# RalBP1-associated Eps domain-containing protein 1 (REPS1) in Homo sapiens (entries 1 to 241 of 724)

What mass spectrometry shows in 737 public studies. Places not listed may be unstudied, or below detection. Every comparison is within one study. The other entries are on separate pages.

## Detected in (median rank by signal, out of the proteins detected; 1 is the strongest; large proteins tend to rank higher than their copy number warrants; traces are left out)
* PSN1 cells; #530 of 8900 (1 study)
* gingival crevicular fluid (Homo sapiens with microbial community); #350 of 2500 (1 study)
* urothelial cells (Homo sapiens with BK polyomavirus); #780 of 7500 (1 study)
* urothelial cells; #800 of 7500 (1 study)
* iPSC-derived retinal pigment epithelium; #870 of 7600 (1 study)
* D283 Med cells; #1200 of 9600 (1 study)
* bone marrow mesenchymal stem cells; #1100 of 7100 (1 study)
* renal proximal tubular epithelial cells; #1200 of 7500 (1 study)
* giant cell tumor of bone cells; #1200 of 7000 (1 study)
* renal proximal tubular epithelial cells (Homo sapiens with BK polyomavirus); #1300 of 7500 (1 study)
* SCC13 cells; #1000 of 4400 (1 study)
* mesangial cells; #1300 of 6800 (1 study)
* testis; #1200 of 5700 (1 study)
* osteosarcoma cells; #1400 of 7100 (1 study)
* THP-1 macrophages (Homo sapiens with Vaccinia virus); #1500 of 7200 (1 study)
* imBMEP-A cells; #1100 of 3500 (1 study)
* frontal lobe; #1000 of 3000 (1 study)
* NALM-6 cells; #1700 of 8100 (1 study)
* colon; #1500 of 5800 (2 studies, 500 to 2500)
* iPSC-derived neural cells; #1800 of 8300 (1 study)
* osteoblasts; #1700 of 7100 (1 study)
* 1BR3-hTERT cells; #1800 of 7400 (1 study)
* COR-L24 cells; #1900 of 8500 (1 study)
* motor cortex; #1100 of 3000 (1 study)
* SNU-C5 cells (Homo sapiens with Escherichia coli); #2000 of 9100 (1 study)
* RS4;11 cells; #1600 of 5800 (1 study)
* mammary xenograft tumor (Homo sapiens with Mus musculus); #1900 of 8100 (1 study)
* 1321N1 cells; #2200 of 11000 (1 study)
* MM6 cells; #1600 of 5900 (1 study)
* CD34+ hematopoietic stem/progenitor cells; #1800 of 7000 (1 study)
* SNU-C5 cells; #1900 of 8000 (1 study)
* EOL-1 cells; #1700 of 5900 (1 study)
* HaCaT cells (Homo sapiens with Human alphaherpesvirus 1); #1700 of 5800 (1 study)
* TIG-3 cells; #1800 of 6700 (1 study)
* mesenchymal stem cells; #1900 of 6900 (2 studies, 1700 to 2100)
* MRC-5 cells (Homo sapiens with Simian adenovirus Y25 with Severe acute respiratory syndrome coronavirus 2); #1800 of 5900 (1 study)
* LS180 cells; #2400 of 11000 (1 study)
* SK-MEL-2 cells; #1900 of 6600 (1 study)
* THP-1 cells (Homo sapiens with Semliki Forest virus); #1700 of 4900 (1 study)
* HFFF-TERT fibroblasts (Homo sapiens with Human betaherpesvirus 5); #2000 of 7000 (2 studies, 1700 to 2300)
* SKM-1 cells; #1900 of 6000 (1 study)
* A431 cells; #2200 of 8000 (2 studies, 1700 to 2600)
* LM2 cells; #2100 of 7400 (1 study)
* SEM cells; #2200 of 8100 (1 study)
* KG-1 cells; #1900 of 6000 (1 study)
* LNCaP AI cells; #2000 of 6700 (1 study)
* EGI-1 cells; #1900 of 5800 (1 study)
* MRC-5 cells; #1900 of 5900 (1 study)
* PL-21 cells; #1900 of 5700 (1 study)
* soleus muscle; #1900 of 5800 (1 study)
* QBI-293 cells; #2100 of 7000 (1 study)
* MOLT-4 cells; #1900 of 5600 (2 studies, 1700 to 2100)
* ME-1 cells; #1900 of 5800 (1 study)
* Mono-Mac-6 cells; #2000 of 6000 (1 study)
* embryoid bodies; #2200 of 7200 (1 study)
* UT-7 cells; #2000 of 5900 (1 study)
* MD55A3 cells; #2300 of 7700 (1 study)
* H9 embryonic stem cells; #1800 of 4600 (1 study)
* WM239A cells; #2200 of 7200 (1 study)
* OCI-Ly1 cells; #2300 of 7900 (1 study)
* skin-derived mast cells; #1700 of 4100 (1 study)
* blastocyst; #2000 of 5800 (1 study)
* cervical squamous cell carcinoma cells; #2100 of 6300 (1 study)
* U1 cells (Homo sapiens with Human immunodeficiency virus 1); #2100 of 6400 (1 study)
* SW1990 cells; #2200 of 7000 (1 study)
* KBM-7 cells; #2300 of 7500 (1 study)
* PLB-985 cells; #2100 of 5900 (1 study)
* fibroblasts (Homo sapiens with human cytomegalovirus); #2200 of 6600 (1 study)
* luminal progenitor cells; #2100 of 5800 (1 study)
* trophectoderm-like cells; #2500 of 8600 (1 study)
* kidney tubules; #1900 of 5000 (1 study)
* NB4 cells; #2100 of 6000 (1 study)
* RC-K8 cells; #2400 of 7800 (1 study)
* U937 cells; #2000 of 5400 (6 studies, 1900 to 2400)
* cultured breast cell line; #2300 of 6900 (1 study)
* SNU-423 cells; #2200 of 6600 (1 study)
* fibroblasts (Homo sapiens with Murine respirovirus); #2300 of 7300 (1 study)
* Jurkat cells; #2200 of 6500 (13 studies, middle half 1900 to 2800)
* GSC456 glioblastoma stem cells; #2300 of 7000 (1 study)
* cerebral cortex; #2200 of 6200 (2 studies, 2000 to 2400)
* SK-MEL-28 cells; #2900 of 11000 (1 study)
* iPSC-derived myoblasts; #2100 of 5700 (1 study)
* EBC-1 cells; #2000 of 5000 (2 studies, 1900 to 2000)
* OCI-AML2 cells; #2000 of 5200 (2 studies, 1900 to 2100)
* dorsolateral prefrontal cortex; #1500 of 2800 (1 study)
* prefrontal cortex; #2600 of 8500 (1 study)
* stem cell-derived cerebral organoids; #2100 of 5600 (1 study)
* KG-1a cells; #2200 of 6000 (1 study)
* skin organoid epidermis; #2400 of 7100 (1 study)
* Ramos cells; #2300 of 6600 (3 studies, 2200 to 2600)
* retinal pigment epithelium; #2400 of 7100 (1 study)
* pericytes (Homo sapiens with Severe acute respiratory syndrome coronavirus 2); #2300 of 6500 (1 study)
* platelets; #1700 of 3500 (3 studies, 1200 to 2100)
* OCI-AML5 cells; #2200 of 5900 (1 study)
* iPSC-derived microglia; #2300 of 6500 (1 study)
* A549 cells (Homo sapiens with Severe acute respiratory syndrome coronavirus 2); #2200 of 6000 (2 studies, 2100 to 2300)
* NCI-H929 cells; #2600 of 8500 (1 study)
* iPSC-derived dopaminergic neurons; #2700 of 8800 (1 study)
* UM-UC-3 cells; #1900 of 4100 (2 studies, 1500 to 2200)
* DKFZ-BT40 cells; #2200 of 5600 (1 study)
* SW620 cells; #2400 of 6800 (3 studies, 2100 to 3200)
* lymphoma cell lines; #2800 of 9100 (1 study)
* monocytes; #1800 of 3900 (1 study)
* peripheral blood mononuclear cells; #2300 of 6100 (4 studies, 1800 to 3000)
* colon organoids; #2500 of 7500 (1 study)
* Ishikawa cells; #2400 of 6800 (1 study)
* cancer cell lines; #2400 of 6900 (2 studies, 1200 to 3700)
* pericytes (Homo sapiens with Human immunodeficiency virus 1 with Severe acute respiratory syndrome coronavirus 2); #2400 of 6500 (1 study)
* medulloblastoma tumor; #2700 of 8300 (1 study)
* 293T cells; #2600 of 7600 (1 study)
* Mast97 cells; #2800 of 8700 (1 study)
* 293T cells (Homo sapiens with Severe acute respiratory syndrome coronavirus 2); #2600 of 7600 (1 study)
* MCF7 and T47D cells; #2500 of 7400 (1 study)
* THP-1 macrophages; #2100 of 5200 (8 studies, middle half 1800 to 2600)
* MM.1S cells; #2500 of 6800 (5 studies, 1800 to 3200)
* induced neurons; #2400 of 6700 (4 studies, 1400 to 3100)
* glomerulus; #1300 of 1900 (1 study)
* iPSC-derived neuronal cells; #2600 of 7600 (1 study)
* SD-1 cells; #2300 of 5700 (1 study)
* BJ-5ta cells; #2400 of 6400 (1 study)
* memory T cells; #2200 of 5500 (1 study)
* SKOV3-IP1 cells; #2400 of 6300 (1 study)
* THP-1 cells; #2200 of 5100 (15 studies, middle half 1800 to 2500)
* H4 neuroglioma cells; #1800 of 3500 (1 study)
* BT-549 cells; #2600 of 7200 (2 studies, 1800 to 3300)
* A549 cells (Homo sapiens with Simian adenovirus Y25 with Severe acute respiratory syndrome coronavirus 2); #2400 of 6400 (1 study)
* stratum corneum; #1800 of 3500 (1 study)
* MOLM-13 cells; #2100 of 4800 (4 studies, 820 to 3400)
* NCI-H1568 cells; #2600 of 7200 (1 study)
* SH-SY5Y cells; #2700 of 7500 (12 studies, middle half 2200 to 2900)
* MDA-MB-468 cells; #2500 of 6700 (3 studies, 1400 to 2600)
* bone marrow plasma cells; #2200 of 4900 (2 studies, 2100 to 2200)
* synovial fibroblasts; #2000 of 4100 (2 studies, 1100 to 2800)
* SaOS-2 cells; #2600 of 7000 (1 study)
* esophagus; #2400 of 5800 (3 studies, 2300 to 3900)
* HaCaT cells; #2300 of 5800 (5 studies, 1700 to 3600)
* HCT-15 cells; #2400 of 5900 (2 studies, 1200 to 3500)
* HEL92.1.7 cells; #2400 of 5800 (1 study)
* colon goblet cells; #2600 of 6800 (1 study)
* intestinal epithelial cell monolayers; #2300 of 5500 (1 study)
* liver sinusoidal endothelial cells; #2600 of 6800 (1 study)
* OCI-AML3 cells; #2100 of 4500 (2 studies, 1800 to 2400)
* ML-2 cells; #2400 of 5800 (1 study)
* naive T cells; #2300 of 5400 (1 study)
* SCC61 cells; #1800 of 3300 (1 study)
* Kasumi-1 cells; #2100 of 4500 (3 studies, 2000 to 3000)
* hTERT RPE-1 cells; #2700 of 7100 (3 studies, 2400 to 3900)
* choroid plexus organoids; #2500 of 6300 (1 study)
* AMO-1 cells; #2000 of 3900 (2 studies, 1700 to 2300)
* colorectal tumor; #2800 of 8000 (2 studies, 2200 to 3500)
* HEK293 cells; #2600 of 6900 (35 studies, middle half 2200 to 3100)
* pleura; #2400 of 5500 (1 study)
* HT-1080 cells; #2900 of 8200 (3 studies, 2500 to 3600)
* MAST109 cells; #3000 of 8700 (1 study)
* MFM223 and MDA-MB-231 cells; #2700 of 6900 (1 study)
* bronchial epithelial cells; #2400 of 5500 (1 study)
* RKO cells; #2500 of 5900 (7 studies, 2200 to 4000)
* iPSC-derived neurons; #2700 of 6900 (5 studies, 2400 to 4100)
* MDA-MB-231 cells; #2400 of 5700 (21 studies, middle half 2300 to 2800)
* prostate cancer cells; #3200 of 9600 (1 study)
* HL-60 cells; #2400 of 5500 (4 studies, 1700 to 2800)
* bronchial epithelial cells (Homo sapiens with Severe acute respiratory syndrome-related coronavirus); #2400 of 5400 (1 study)
* bronchial epithelial cells (Homo sapiens with Severe acute respiratory syndrome coronavirus 2); #2400 of 5400 (1 study)
* skin; #2300 of 5200 (3 studies, 2300 to 3600)
* Huh7 cells (Homo sapiens with Severe acute respiratory syndrome coronavirus 2); #2800 of 7600 (1 study)
* CA1 region of hippocampus; #2400 of 5300 (1 study)
* K562 cells; #2600 of 6500 (18 studies, middle half 2200 to 3300)
* U2OS cells; #2700 of 7000 (10 studies, middle half 2100 to 3200)
* THP-1 cells (Homo sapiens with Mycobacterium marinum); #1800 of 3100 (1 study)
* germinal vesicle oocytes; #2500 of 6000 (1 study)
* KCNR cells; #3100 of 8700 (1 study)
* HEK293T cells (Homo sapiens with Severe acute respiratory syndrome coronavirus 2); #2400 of 5200 (1 study)
* kidney tubular epithelial cells; #3100 of 9200 (1 study)
* MDA-MB-415 cells; #2100 of 4000 (1 study)
* ovarian clear cell carcinoma cells; #2600 of 6100 (1 study)
* SET-2 cells; #2500 of 5900 (1 study)
* VL-17A cells; #2600 of 6100 (1 study)
* HGEK-16 gingival keratinocytes; #1800 of 3100 (1 study)
* SK-MEL-239 cells; #2300 of 4700 (1 study)
* tumor; #2600 of 6200 (1 study)
* H460 cells; #2700 of 6500 (1 study)
* entorhinal cortex; #2300 of 4800 (1 study)
* HFFF-TERT fibroblasts; #2800 of 6900 (2 studies, 2100 to 3500)
* N/TERT-1 keratinocytes; #2800 of 6900 (1 study)
* HGEK-16 gingival keratinocytes (Homo sapiens with Aggregatibacter aphrophilus with Aggregatibacter actinomycetemcomitans); #1900 of 3300 (1 study)
* stem cell-derived islets; #2300 of 4700 (1 study)
* fibroblasts; #2800 of 7000 (4 studies, 2400 to 3000)
* valve interstitial cells; #2900 of 7600 (1 study)
* medulloblastoma; #2900 of 7700 (2 studies, 2600 to 3200)
* HAP1 cells; #2800 of 7100 (11 studies, middle half 2600 to 3700)
* HGEK-16 gingival keratinocytes (Homo sapiens with Aggregatibacter aphrophilus); #1900 of 3300 (1 study)
* induced pluripotent stem cells; #3000 of 7700 (14 studies, middle half 2500 to 3200)
* aortic endothelial cells; #3100 of 8600 (1 study)
* ARPE-19 cells; #3100 of 8300 (1 study)
* HCT116 cells; #2500 of 5600 (28 studies, middle half 2100 to 2700)
* pancreatic neuroendocrine neoplasm; #2800 of 7000 (1 study)
* brain endothelial cells; #3100 of 8500 (1 study)
* SK-OV-3 cells; #2200 of 4400 (2 studies, 2100 to 2400)
* MCF10A cells; #2900 of 7200 (5 studies, 500 to 3300)
* CHME3 cells; #2100 of 3800 (1 study)
* SK-BR-3 cells; #2600 of 5700 (2 studies, 2400 to 2700)
* NCI-H2030 cells; #2600 of 5600 (2 studies, 1900 to 3200)
* organotypic epidermis; #2800 of 6700 (1 study)
* blood platelets; #2100 of 3700 (2 studies, 1900 to 2300)
* HEK293T cells; #2600 of 5600 (35 studies, middle half 2100 to 3000)
* iPS cells; #2900 of 7100 (2 studies, 2700 to 3100)
* white matter; #2800 of 6900 (1 study)
* NCI-H292 cells; #2600 of 6000 (1 study)
* Hep3B2.1-7 cells; #2800 of 6600 (1 study)
* NBL-S cells; #2100 of 3900 (1 study)
* naive pluripotent stem cells; #2300 of 4300 (1 study)
* AGS cells; #2800 of 6400 (2 studies, 2500 to 3100)
* placenta barrier model; #2900 of 7000 (1 study)
* 22Rv1 cells; #2600 of 5600 (6 studies, 1000 to 3800)
* N/TERT keratinocytes; #2400 of 4700 (1 study)
* pancreas; #2500 of 5400 (2 studies, 1500 to 3600)
* JJN-3 cells; #3200 of 8400 (1 study)
* endothelial cells; #2300 of 4300 (1 study)
* TT cells; #3100 of 8100 (1 study)
* BJ fibroblasts; #1700 of 2500 (1 study)
* tear fluid; #2000 of 3200 (2 studies, 1800 to 2200)
* NCI-H1975 cells; #3100 of 7900 (1 study)
* LS1034 cells; #3100 of 7900 (1 study)
* HCC1937 cells; #2200 of 4100 (1 study)
* neural stem cells; #3200 of 8400 (2 studies, 2400 to 4000)
* neutrophils; #2100 of 3800 (2 studies, 1700 to 2500)
* A-498 cells; #3000 of 7400 (1 study)
* MNT-1 cells; #2700 of 5800 (2 studies, 1600 to 3700)
* HT-29 cells; #3200 of 8300 (4 studies, 2300 to 4000)
* hippocampus; #2300 of 4200 (3 studies, 2200 to 2700)
* PeTa cells; #2100 of 3700 (1 study)
* mammary epithelial and breast cancer cell lines; #2300 of 4300 (1 study)
* NLF cells; #2100 of 3600 (1 study)
* pericytes; #2800 of 6500 (1 study)
* coronary artery smooth muscle cells; #2200 of 4000 (1 study)
* RERF-LC-KJ cells; #2000 of 3300 (1 study)
* MV4-11 cells; #2900 of 6700 (5 studies, 1400 to 3600)
* TEX cells; #2900 of 6800 (1 study)
* BLM cells; #3100 of 7700 (1 study)
* AML cells; #2700 of 5800 (4 studies, 2100 to 3400)
* SIG-M5 cells; #2700 of 5800 (1 study)